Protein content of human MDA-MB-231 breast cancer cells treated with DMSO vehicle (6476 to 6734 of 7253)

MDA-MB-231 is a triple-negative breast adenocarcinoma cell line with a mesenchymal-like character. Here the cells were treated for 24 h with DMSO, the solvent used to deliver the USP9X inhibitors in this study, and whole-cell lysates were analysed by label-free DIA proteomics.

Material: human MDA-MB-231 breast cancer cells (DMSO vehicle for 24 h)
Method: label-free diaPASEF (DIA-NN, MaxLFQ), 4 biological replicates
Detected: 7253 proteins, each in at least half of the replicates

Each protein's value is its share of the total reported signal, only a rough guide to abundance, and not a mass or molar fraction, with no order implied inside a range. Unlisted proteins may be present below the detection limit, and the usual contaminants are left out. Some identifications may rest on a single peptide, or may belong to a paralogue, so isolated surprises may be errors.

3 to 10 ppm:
gene,description
ABCD4,Lysosomal cobalamin transporter ABCD4
ABCG2,Broad substrate specificity ATP-binding cassette transporter ABCG2
ABHD4,(Lyso)-N-acylphosphatidylethanolamine lipase
ACTN2,Alpha-actinin-2
ADA,Adenosine deaminase
ADAT3,Probable inactive tRNA-specific adenosine deaminase-like protein 3
AEBP2,Zinc finger protein AEBP2
AGGF1,Angiogenic factor with G patch and FHA domains 1
AMOTL1,Angiomotin-like protein 1
ANAPC16,Anaphase-promoting complex subunit 16
ANKH,Mineralization regulator ANKH
AP5S1,AP-5 complex subunit sigma-1
AP5Z1,AP-5 complex subunit zeta-1
ARHGAP22,Rho GTPase-activating protein 22
ARHGEF26,Rho guanine nucleotide exchange factor 26
ARMCX5,Armadillo repeat-containing X-linked protein 5
ASXL1,Polycomb group protein ASXL1
ATP6V0D2,V-type proton ATPase subunit d 2
ATP7A,Copper-transporting ATPase 1
AZI2,5-azacytidine-induced protein 2
B3GLCT,"Beta-1,3-glucosyltransferase"
B4GAT1,"Beta-1,4-glucuronyltransferase 1"
BAG4,BAG family molecular chaperone regulator 4
BARD1,BRCA1-associated RING domain protein 1
BCAS3,BCAS3 microtubule associated cell migration factor
BCKDHB,"2-oxoisovalerate dehydrogenase subunit beta, mitochondrial"
BOD1,Biorientation of chromosomes in cell division protein 1
BRAF,Serine/threonine-protein kinase B-raf
BRD1,Bromodomain-containing protein 1
BRMS1,Breast cancer metastasis-suppressor 1
BRPF1/BRPF3,Peregrin
BTBD9,BTB/POZ domain-containing protein 9
C1orf43,Protein C1orf43
C2CD2L,Phospholipid transfer protein C2CD2L
C9orf72,Guanine nucleotide exchange factor C9orf72
CAMK1D,Calcium/calmodulin-dependent protein kinase type 1D
CBS,Cystathionine beta-synthase
CCDC102A,Coiled-coil domain-containing protein 102A
CCDC32,Coiled-coil domain-containing protein 32
CCDC85C,Coiled-coil domain-containing protein 85C
CD99L2,CD99 antigen-like protein 2
CENPA,Histone H3-like centromeric protein A
CENPL,Centromere protein L
CENPT,Centromere protein T
CHMP4C/CHMP4B,Charged multivesicular body protein 4c
CINP,Cyclin-dependent kinase 2-interacting protein
CMC1,COX assembly mitochondrial protein homolog
COMMD5,COMM domain-containing protein 5
COMMD6,COMM domain-containing protein 6
CORO1A,Coronin-1A
CSNK1G1,Casein kinase I isoform gamma-1
DCAF11,DDB1- and CUL4-associated factor 11
DDX60,Probable ATP-dependent RNA helicase DDX60
DMXL1,DmX-like protein 1
DNAAF2,Protein kintoun
DNAJC6,Auxilin
DTX2,Probable E3 ubiquitin-protein ligase DTX2
DUSP6,Dual specificity protein phosphatase 6
DVL1,Segment polarity protein dishevelled homolog DVL-1
EIF4ENIF1,Eukaryotic translation initiation factor 4E transporter
ELOF1,Transcription elongation factor 1 homolog
EPHA4,Ephrin type-A receptor 4
EPHB4,Ephrin type-B receptor 4
ERBB2,Receptor tyrosine-protein kinase erbB-2
FAM171A1,Protein FAM171A1
FAM234A,Protein FAM234A
FANCD2,Fanconi anemia group D2 protein
FANCI,Fanconi anemia group I protein
FARP2,"FERM, ARHGEF and pleckstrin domain-containing protein 2"
FBXL3,F-box/LRR-repeat protein 3
FBXW5,F-box/WD repeat-containing protein 5
FGFR1,Fibroblast growth factor receptor 1
FICD,Protein adenylyltransferase FICD
FKBP10,Peptidyl-prolyl cis-trans isomerase FKBP10
FNIP1,Folliculin-interacting protein 1
FOXA2,Hepatocyte nuclear factor 3-beta
FRMD4A,FERM domain-containing protein 4A
GALNS,N-acetylgalactosamine-6-sulfatase
GARRE1,Granule associated Rac and RHOG effector protein 1
GAS2L1,GAS2-like protein 1
GAS2L3,GAS2-like protein 3
GATA6,Transcription factor GATA-6
GEMIN8,Gem-associated protein 8
GNPTG,N-acetylglucosamine-1-phosphotransferase subunit gamma
GPAT2,"Glycerol-3-phosphate acyltransferase 2, mitochondrial"
GPRIN1,G protein-regulated inducer of neurite outgrowth 1
GSTM4,Glutathione S-transferase Mu 4
HID1,Protein HID1
HIGD2A,"HIG1 domain family member 2A, mitochondrial"
HMGXB4,HMG domain-containing protein 4
IFT81,Intraflagellar transport protein 81 homolog
IGF1R,Insulin-like growth factor 1 receptor
IL10RB,Interleukin-10 receptor subunit beta
INSRR,Insulin receptor-related protein
JADE1,Protein Jade-1
KANSL3,KAT8 regulatory NSL complex subunit 3
KCTD3,BTB/POZ domain-containing protein KCTD3
KDM3A,Lysine-specific demethylase 3A
KDM5B,Lysine-specific demethylase 5B
KIAA1191,Putative monooxygenase p33MONOX
KLHDC10,Kelch domain-containing protein 10
KLHL20,Kelch-like protein 20
KXD1,KxDL motif-containing protein 1
LDB1,LIM domain-binding protein 1
LEPROTL1,Leptin receptor overlapping transcript-like 1
LIN54,Protein lin-54 homolog
LIN9,Protein lin-9 homolog
LMTK2,Serine/threonine-protein kinase LMTK2
LRIF1,Ligand-dependent nuclear receptor-interacting factor 1
LRRC1,Leucine-rich repeat-containing protein 1
LRRC7/ERBIN,Leucine-rich repeat-containing protein 7
LZTR1,Leucine-zipper-like transcriptional regulator 1
MAP3K6,Mitogen-activated protein kinase kinase kinase 6
MARCHF7,E3 ubiquitin-protein ligase MARCHF7
MBTPS1,Membrane-bound transcription factor site-1 protease
MCRS1,Microspherule protein 1
MED13,Mediator of RNA polymerase II transcription subunit 13
MFAP3,Microfibril-associated glycoprotein 3
MGAT5,"Alpha-1,6-mannosylglycoprotein 6-beta-N-acetylglucosaminyltransferase A"
Mgu,Uroporphyrinogen-III synthase
MIF4GD,MIF4G domain-containing protein
MIGA1,Mitoguardin 1
MON1A,Vacuolar fusion protein MON1 homolog A
MRC2,C-type mannose receptor 2
MSANTD2,Myb/SANT-like DNA-binding domain-containing protein 2
MTRES1,Mitochondrial transcription rescue factor 1
MUL1,Mitochondrial ubiquitin ligase activator of NFKB 1
MYC,Myc proto-oncogene protein
NADK,NAD kinase
NAGA,Alpha-N-acetylgalactosaminidase
NCBP2AS2,Protein NCBP2AS2
NECTIN1,Nectin-1
NEK3,Serine/threonine-protein kinase Nek3
NFIA,Nuclear factor 1 A-type
NFRKB,Nuclear factor related to kappa-B-binding protein
NFX1,Transcriptional repressor NF-X1
NHSL3,NHS-like protein 3
NR1H2,Oxysterols receptor LXR-beta
NRG1,"Pro-neuregulin-1, membrane-bound isoform"
NRK,Nik-related protein kinase
NSD1,"Histone-lysine N-methyltransferase, H3 lysine-36 specific"
NSL1,Kinetochore-associated protein NSL1 homolog
NUDT8,Mitochondrial coenzyme A diphosphatase NUDT8
OGFOD3,2-oxoglutarate and iron-dependent oxygenase domain-containing protein 3
OIP5,Protein Mis18-beta
ORC1,Origin recognition complex subunit 1
P4HTM,Transmembrane prolyl 4-hydroxylase
PAG1,Phosphoprotein associated with glycosphingolipid-enriched microdomains 1
PARP14,Protein mono-ADP-ribosyltransferase PARP14
PBX2,Pre-B-cell leukemia transcription factor 2
PCNX3,Pecanex-like protein 3
PDE4DIP,Myomegalin
PGS1,"CDP-diacylglycerol--glycerol-3-phosphate 3-phosphatidyltransferase, mitochondrial"
PHF8,Histone lysine demethylase PHF8
PHKG2,"Phosphorylase b kinase gamma catalytic chain, liver/testis isoform"
PHYH,"Phytanoyl-CoA dioxygenase, peroxisomal"
PIKFYVE,1-phosphatidylinositol 3-phosphate 5-kinase
PKP4,Plakophilin-4
PLA2G7,Platelet-activating factor acetylhydrolase
PLBD1,Phospholipase B-like 1
PLCD1/PLCH1,"1-phosphatidylinositol 4,5-bisphosphate phosphodiesterase delta-1"
PLCD3,"1-phosphatidylinositol 4,5-bisphosphate phosphodiesterase delta-3"
PLK2,Serine/threonine-protein kinase PLK2
PMM1,Phosphomannomutase 1
PMS2P11,Putative postmeiotic segregation increased 2-like protein 11
PNMA1,Paraneoplastic antigen Ma1
POC5,Centrosomal protein POC5
PODN,Podocan
PPP1R37,Protein phosphatase 1 regulatory subunit 37
PPP2R5B,Serine/threonine-protein phosphatase 2A 56 kDa regulatory subunit beta isoform
PPP6R2,Serine/threonine-protein phosphatase 6 regulatory subunit 2
PRELID3B,PRELI domain containing protein 3B
PRKAR2B,cAMP-dependent protein kinase type II-beta regulatory subunit
PRKRIP1,PRKR-interacting protein 1
PSENEN,Gamma-secretase subunit PEN-2
PTPRK,Receptor-type tyrosine-protein phosphatase kappa
PTS,6-pyruvoyl tetrahydrobiopterin synthase
PUS3,tRNA pseudouridine(38/39) synthase
RABEP2,Rab GTPase-binding effector protein 2
RAPGEF1,Rap guanine nucleotide exchange factor 1
RASSF5,Ras association domain-containing protein 5
REEP6,Receptor expression-enhancing protein 6
RIT1,GTP-binding protein Rit1
RRAD,GTP-binding protein RAD
SAV1,Protein salvador homolog 1
SELENOH,Selenoprotein H
SENP5,Sentrin-specific protease 5
SEPHS2,"Selenide, water dikinase 2"
SEZ6L2,Seizure 6-like protein 2
SF3B5,Splicing factor 3B subunit 5
SFT2D2,Vesicle transport protein SFT2B
SGCE,Epsilon-sarcoglycan
SHROOM3,Protein Shroom3
SINHCAF,SIN3-HDAC complex-associated factor
SLC36A4,Neutral amino acid uniporter 4
SLC38A7,Sodium-coupled neutral amino acid transporter 7
SLC66A2,Solute carrier family 66 member 2
SLC9A1,Sodium/hydrogen exchanger 1
SNAP47,Synaptosomal-associated protein 47
SNRNP48,U11/U12 small nuclear ribonucleoprotein 48 kDa protein
SNX16,Sorting nexin-16
SNX21,Sorting nexin-21
SNX30,Sorting nexin-30
SP110,Sp110 nuclear body protein
SPATS2,Spermatogenesis-associated serine-rich protein 2
SPG11,Spatacsin
SPRED1,"Sprouty-related, EVH1 domain-containing protein 1"
SRR,Serine racemase
SRSF8,Serine/arginine-rich splicing factor 8
SSH1,Protein phosphatase Slingshot homolog 1
ST3GAL6,"Type 2 lactosamine alpha-2,3-sialyltransferase"
STARD3,StAR-related lipid transfer protein 3
STING1,Stimulator of interferon genes protein
STK11,Serine/threonine-protein kinase STK11
STK17B,Serine/threonine-protein kinase 17B
SYNGR1,Synaptogyrin-1
TAF1A,TATA box-binding protein-associated factor RNA polymerase I subunit A
TAF4,Transcription initiation factor TFIID subunit 4
TARBP2,RISC-loading complex subunit TARBP2
TBC1D20,TBC1 domain family member 20
TBC1D2B,TBC1 domain family member 2B
TEDC1,Tubulin epsilon and delta complex protein 1
TFDP3,Transcription factor Dp family member 3
TIFA,TRAF-interacting protein with FHA domain-containing protein A
TIMM17A,Mitochondrial import inner membrane translocase subunit Tim17-A
TLCD3A,TLC domain-containing protein 3A
TMCO4,Transmembrane and coiled-coil domain-containing protein 4
TMEM177,Transmembrane protein 177
TMEM186,Transmembrane protein 186
TMEM256,Transmembrane protein 256
TNC,Tenascin
TNFAIP8,Tumor necrosis factor alpha-induced protein 8
TRAPPC10,Trafficking protein particle complex subunit 10
TRIM4,E3 ubiquitin-protein ligase TRIM4
TRIT1,tRNA dimethylallyltransferase
TTC33,Tetratricopeptide repeat protein 33
TUBGCP6,Gamma-tubulin complex component 6
TXNIP,Thioredoxin-interacting protein
UBE2F,NEDD8-conjugating enzyme UBE2F
UBL3,Ubiquitin-like protein 3
UNC119,Protein unc-119 homolog A
UNK,RING finger protein unkempt homolog
USP42,Ubiquitin carboxyl-terminal hydrolase 42
WDR7,WD repeat-containing protein 7
WDR81,WD repeat-containing protein 81
WDSUB1,"WD repeat, SAM and U-box domain-containing protein 1"
WEE1,Wee1-like protein kinase
WWC1,Protein KIBRA
WWC2,Protein WWC2
XYLB,Xylulose kinase
ZBED5,Zinc finger BED domain-containing protein 5
ZBTB11,Zinc finger and BTB domain-containing protein 11
ZCCHC7,Zinc finger CCHC domain-containing protein 7
ZHX1,Zinc fingers and homeoboxes protein 1
ZNF106,Zinc finger protein 106
ZNF511,Zinc finger protein 511
ZNF644,Zinc finger protein 644
ZNF768,Zinc finger protein 768
ZSWIM8,Zinc finger SWIM domain-containing protein 8